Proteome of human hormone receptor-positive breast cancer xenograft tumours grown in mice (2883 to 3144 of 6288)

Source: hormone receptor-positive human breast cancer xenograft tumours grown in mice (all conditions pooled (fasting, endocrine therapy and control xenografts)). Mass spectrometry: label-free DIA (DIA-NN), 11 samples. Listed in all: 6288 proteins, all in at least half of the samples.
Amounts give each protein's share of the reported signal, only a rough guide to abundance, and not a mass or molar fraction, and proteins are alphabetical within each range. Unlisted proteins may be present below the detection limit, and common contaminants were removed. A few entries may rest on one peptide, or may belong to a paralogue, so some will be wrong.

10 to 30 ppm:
gene	protein name
ABHD12	Lysophosphatidylserine lipase ABHD12
ABRAXAS2	BRISC complex subunit Abraxas 2
ACY1	Aminoacylase-1
ADIRF	Adipogenesis regulatory factor
AKAP8	A-kinase anchor protein 8
AKAP8L	A-kinase anchor protein 8-like
ALG13	UDP-N-acetylglucosamine transferase subunit ALG13
AMDHD2	N-acetylglucosamine-6-phosphate deacetylase
ANAPC1	Anaphase-promoting complex subunit 1
ANKRD50	Ankyrin repeat domain-containing protein 50
ANXA9	Annexin A9
AP3S1	AP-3 complex subunit sigma-1
ARL6IP5	PRA1 family protein 3
ARMC6	Armadillo repeat-containing protein 6
ARRB1	Beta-arrestin-1
ASMTL	Probable bifunctional dTTP/UTP pyrophosphatase/methyltransferase protein
ATP5MK	ATP synthase F(0) complex subunit k, mitochondrial
AURKAIP1	Small ribosomal subunit protein mS38
BAG1	BAG family molecular chaperone regulator 1
BAG5	BAG family molecular chaperone regulator 5
BCAP29	B-cell receptor-associated protein 29
BCL7C	B-cell CLL/lymphoma 7 protein family member C
BCL9L	B-cell CLL/lymphoma 9-like protein
BLOC1S2	Biogenesis of lysosome-related organelles complex 1 subunit 2
BMS1	Ribosome biogenesis protein BMS1 homolog
BPHL	Serine hydrolase BPHL
C15orf40	UPF0235 protein C15orf40
C1orf122	Uncharacterized protein C1orf122
C1orf226	Uncharacterized protein C1orf226
CANT1	Soluble calcium-activated nucleotidase 1
CBFB	Core-binding factor subunit beta
CD59	CD59 glycoprotein
CDC42BPB	Serine/threonine-protein kinase MRCK beta
CDK4	Cyclin-dependent kinase 4
CEACAM6	Cell adhesion molecule CEACAM6
CEBPZ	CCAAT/enhancer-binding protein zeta
CETN3	Centrin-3
CHID1	Chitinase domain-containing protein 1
CHMP5	Charged multivesicular body protein 5
CIAO3	Cytosolic iron-sulfur assembly component 3
CLDN4	Claudin-4
CMAS	N-acylneuraminate cytidylyltransferase
COG3	Conserved oligomeric Golgi complex subunit 3
COIL	Coilin
COL18A1	Collagen alpha-1(XVIII) chain
COMMD2	COMM domain-containing protein 2
COMMD9	COMM domain-containing protein 9
COX7A2L	Cytochrome c oxidase subunit 7A2-like, mitochondrial
CUL3	Cullin-3
CUSTOS	Protein CUSTOS
CXorf38	Uncharacterized protein CXorf38
CYGB	Cytoglobin
DBR1	Lariat debranching enzyme
DCAF13	DDB1- and CUL4-associated factor 13
DCTN4	Dynactin subunit 4
DFFA	DNA fragmentation factor subunit alpha
DHRS7B	Dehydrogenase/reductase SDR family member 7B
DNAJC17	DnaJ homolog subfamily C member 17
DNMT3A	DNA (cytosine-5)-methyltransferase 3A
EBP	3-beta-hydroxysteroid-Delta(8),Delta(7)-isomerase
ECI2	Enoyl-CoA delta isomerase 2
EIF2B2	Translation initiation factor eIF2B subunit beta
EIF2D	Eukaryotic translation initiation factor 2D
EIF3M	Eukaryotic translation initiation factor 3 subunit M
ELP1	Elongator complex protein 1
EPHX1	Epoxide hydrolase 1
EPS8L1	Epidermal growth factor receptor kinase substrate 8-like protein 1
EXOC3	Exocyst complex component 3
EXOSC1	Exosome complex component CSL4
EXOSC5	Exosome complex component RRP46
FAF1	FAS-associated factor 1
FAHD2A	Oxaloacetate tautomerase FAHD2A, mitochondrial
FAM133B	Protein FAM133B
FAM83H	Protein FAM83H
FAR1	Fatty acyl-CoA reductase 1
FBXL8	F-box/LRR-repeat protein 8
FCF1	rRNA-processing protein FCF1 homolog
FLOT2	Flotillin-2
FMR1	Fragile X messenger ribonucleoprotein 1
FRG1	Protein FRG1
FUCA2	Plasma alpha-L-fucosidase
GDPD3	Lysophospholipase D GDPD3
GHITM	Growth hormone-inducible transmembrane protein
GLIPR2	Golgi-associated plant pathogenesis-related protein 1
GOLGA3	Golgin subfamily A member 3
GOLGB1	Golgin subfamily B member 1
GOSR2	Golgi SNAP receptor complex member 2
GREB1	Protein GREB1
GRID2IP	Delphilin
GSK3B	Glycogen synthase kinase-3 beta
GSKIP	GSK3B-interacting protein
GSPT2	Eukaryotic peptide chain release factor GTP-binding subunit ERF3B
GTF2F1	General transcription factor IIF subunit 1
GTF3C2	General transcription factor 3C polypeptide 2
HACD2	Very-long-chain (3R)-3-hydroxyacyl-CoA dehydratase 2
HMGN4	High mobility group nucleosome-binding domain-containing protein 4
HS1BP3	HCLS1-binding protein 3
HSD17B12	Very-long-chain 3-oxoacyl-CoA reductase
IMPA1	Inositol monophosphatase 1
IRGQ	Immunity-related GTPase family Q protein
ITCH	E3 ubiquitin-protein ligase Itchy homolog
ITGA5	Integrin alpha-5
ITGA6	Integrin alpha-6
ITGB2	Integrin beta-2
IVNS1ABP	Influenza virus NS1A-binding protein
KANK2	KN motif and ankyrin repeat domain-containing protein 2
KIF2C	Kinesin-like protein KIF2C
KIF9	Kinesin-like protein KIF9
KLHDC4	Kelch domain-containing protein 4
LARP4	La-related protein 4
LCLAT1	Lysocardiolipin acyltransferase 1
LDB1	LIM domain-binding protein 1
LEMD2	LEM domain-containing protein 2
LIMS1	LIM and senescent cell antigen-like-containing domain protein 1
LOXL1	Lysyl oxidase homolog 1
LRRFIP1	Leucine-rich repeat flightless-interacting protein 1
LSM14A	Protein LSM14 homolog A
LSM14B	Protein LSM14 homolog B
LYSMD2	LysM and putative peptidoglycan-binding domain-containing protein 2
MAD1L1	Mitotic spindle assembly checkpoint protein MAD1
MAPK14	Mitogen-activated protein kinase 14
MARK3/MARK2	MAP/microtubule affinity-regulating kinase 3
MAX	Protein max
MFAP2	Microfibrillar-associated protein 2
MIA3	Transport and Golgi organization protein 1 homolog
MICAL2	[F-actin]-monooxygenase MICAL2
MICALL2	MICAL-like protein 2
MICOS10	MICOS complex subunit MIC10
MOCS2	Molybdopterin synthase sulfur carrier subunit
MOCS3	Adenylyltransferase and sulfurtransferase MOCS3
MRE11	Double-strand break repair protein MRE11
MRPL1	Large ribosomal subunit protein uL1m
MRPL10	Large ribosomal subunit protein uL10m
MRPL18	Large ribosomal subunit protein uL18m
MRPL4	Large ribosomal subunit protein uL4m
MRPL54	Large ribosomal subunit protein mL54
MRPL55	Large ribosomal subunit protein mL55
MRPL9	Large ribosomal subunit protein bL9m
MRPS12	Small ribosomal subunit protein uS12m
MRPS24	Small ribosomal subunit protein uS3m
MRPS27	Small ribosomal subunit protein mS27
MRPS9	Small ribosomal subunit protein uS9m
MRTFA/MRTFB	Myocardin-related transcription factor A
MSRB2	Methionine-R-sulfoxide reductase B2, mitochondrial
MTA1/MTA3	Metastasis-associated protein MTA1
MVB12A	Multivesicular body subunit 12A
MYO5C	Unconventional myosin-Vc
NAGLU	Alpha-N-acetylglucosaminidase
NDRG3	Protein NDRG3
NDUFA13	NADH dehydrogenase [ubiquinone] 1 alpha subcomplex subunit 13
NDUFB5	NADH dehydrogenase [ubiquinone] 1 beta subcomplex subunit 5, mitochondrial
NEBL	Nebulette
NECTIN2	Nectin-2
NFIB/NFIC/NFIA	Nuclear factor 1 B-type
NFKB1	Nuclear factor NF-kappa-B p105 subunit
NIFK	MKI67 FHA domain-interacting nucleolar phosphoprotein
NIP7	60S ribosome subunit biogenesis protein NIP7 homolog
NMRAL1	NmrA-like family domain-containing protein 1
NOS1AP	Carboxyl-terminal PDZ ligand of neuronal nitric oxide synthase protein
NR3C1	Glucocorticoid receptor
NRDC	Nardilysin
NT5C2	Cytosolic purine 5'-nucleotidase
NT5C3A	Cytosolic 5'-nucleotidase 3A
NUDT14	Uridine diphosphate glucose pyrophosphatase NUDT14
NUP98	Nuclear pore complex protein Nup98-Nup96
NXF1	Nuclear RNA export factor 1
OSBPL8	Oxysterol-binding protein-related protein 8
P3H3	Prolyl 3-hydroxylase 3
PACSIN3	Protein kinase C and casein kinase substrate in neurons protein 3
PAF1	RNA polymerase II-associated factor 1 homolog
PAPOLA	Poly(A) polymerase alpha
PBRM1	Protein polybromo-1
PBXIP1	Pre-B-cell leukemia transcription factor-interacting protein 1
PCLAF	PCNA-associated factor
PCM1	Pericentriolar material 1 protein
PDE12	2',5'-phosphodiesterase 12
PDZK1	Na(+)/H(+) exchange regulatory cofactor NHE-RF3
PELP1	Proline-, glutamic acid- and leucine-rich protein 1
PHF2	Lysine-specific demethylase PHF2
PLAA	Phospholipase A-2-activating protein
PLCG1	1-phosphatidylinositol 4,5-bisphosphate phosphodiesterase gamma-1
PLEK	Pleckstrin
PLOD1	Procollagen-lysine,2-oxoglutarate 5-dioxygenase 1
POGLUT1	Protein O-glucosyltransferase 1
POLD3	DNA polymerase delta subunit 3
POLR1C	DNA-directed RNA polymerases I and III subunit RPAC1
POLR2D	DNA-directed RNA polymerase II subunit RPB4
POLR2K	DNA-directed RNA polymerases I, II, and III subunit RPABC4
PPAN	Suppressor of SWI4 1 homolog
PPP1R2	Protein phosphatase inhibitor 2
PPWD1	Peptidylprolyl isomerase domain and WD repeat-containing protein 1
PRC1	Protein regulator of cytokinesis 1
PRKCI	Protein kinase C iota type
PSME3IP1	PSME3-interacting protein
PSME4	Proteasome activator complex subunit 4
PSMG1	Proteasome assembly chaperone 1
PUM3	Pumilio homolog 3
RALB	Ras-related protein Ral-B
RAMAC	RNA guanine-N7 methyltransferase activating subunit
RBBP5	Retinoblastoma-binding protein 5
RBM12B	RNA-binding protein 12B
RBM45	RNA-binding protein 45
RDH13	Retinol dehydrogenase 13
REEP3	Receptor expression-enhancing protein 3
REL	Proto-oncogene c-Rel
REV1	DNA repair protein REV1
RIGI	Antiviral innate immune response receptor RIG-I
RING1	E3 ubiquitin-protein ligase RING1
RNF114	E3 ubiquitin-protein ligase RNF114
RNF20	E3 ubiquitin-protein ligase BRE1A
RNGTT	mRNA-capping enzyme
RPP14	Ribonuclease P protein subunit p14
SAMD1	Sterile alpha motif domain-containing protein 1
SCAF11	Protein SCAF11
SCAF4	SR-related and CTD-associated factor 4
SCAMP3	Secretory carrier-associated membrane protein 3
SETD7	Histone-lysine N-methyltransferase SETD7
SFXN4	Sideroflexin-4
SIL1	Nucleotide exchange factor SIL1
SLC25A12/SLC25A13	Electrogenic aspartate/glutamate antiporter SLC25A12, mitochondrial
SLC27A4	Long-chain fatty acid transport protein 4
SMARCA4	SWI/SNF-related matrix-associated actin-dependent regulator of chromatin subfamily A member 4
SNF8	Vacuolar-sorting protein SNF8
SNRPC	U1 small nuclear ribonucleoprotein C
SNX9	Sorting nexin-9
SPAG7	Sperm-associated antigen 7
SURF6	Surfeit locus protein 6
SYNJ2BP	Synaptojanin-2-binding protein
TBCD	Tubulin-specific chaperone D
TBK1	Serine/threonine-protein kinase TBK1
TGFBRAP1	Transforming growth factor-beta receptor-associated protein 1
THOC3	THO complex subunit 3
THOC5	THO complex subunit 5
TIGAR	Fructose-2,6-bisphosphatase TIGAR
TIMM9	Mitochondrial import inner membrane translocase subunit Tim9
TLK2	Serine/threonine-protein kinase tousled-like 2
TMA16	Translation machinery-associated protein 16
TMTC3	Protein O-mannosyl-transferase TMTC3
TP53BP1	TP53-binding protein 1
TRAPPC4	Trafficking protein particle complex subunit 4
TRAPPC5	Trafficking protein particle complex subunit 5
TRIM24	Transcription intermediary factor 1-alpha
TRIP10	Cdc42-interacting protein 4
TRMT6	tRNA (adenine(58)-N(1))-methyltransferase non-catalytic subunit TRM6
UBE2T	Ubiquitin-conjugating enzyme E2 T
UBE4A	Ubiquitin conjugation factor E4 A
VAV2	Guanine nucleotide exchange factor VAV2
VKORC1	Vitamin K epoxide reductase complex subunit 1
VPS16	Vacuolar protein sorting-associated protein 16 homolog
VPS72	Vacuolar protein sorting-associated protein 72 homolog
WASHC4	WASH complex subunit 4
WDR36	WD repeat-containing protein 36
WRNIP1	ATPase WRNIP1
XIAP	E3 ubiquitin-protein ligase XIAP
XPO7	Exportin-7
YIPF5	Protein YIPF5
YIPF6	Protein YIPF6
ZGPAT	Zinc finger CCCH-type with G patch domain-containing protein
ZNF326	DBIRD complex subunit ZNF326
ZNF593	Zinc finger protein 593
ZNF687	Zinc finger protein 687
ZRANB2	Zinc finger Ran-binding domain-containing protein 2